**UNC119B, Unc-119 lipid binding chaperone B, Chlorocebus sabaeus [A0A0D9S4L2]**

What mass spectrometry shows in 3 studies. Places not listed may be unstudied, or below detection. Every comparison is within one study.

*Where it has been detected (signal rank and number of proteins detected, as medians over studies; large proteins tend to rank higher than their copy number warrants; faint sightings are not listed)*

Vero E6 cells (Chlorocebus sabaeus with Severe acute respiratory syndrome coronavirus 2); #2200 of 5300 (2 studies, 1800 to 2600)
Vero E6 cells; #2400 of 6100 (1 study)
COS-7 cells; #2800 of 7900 (1 study)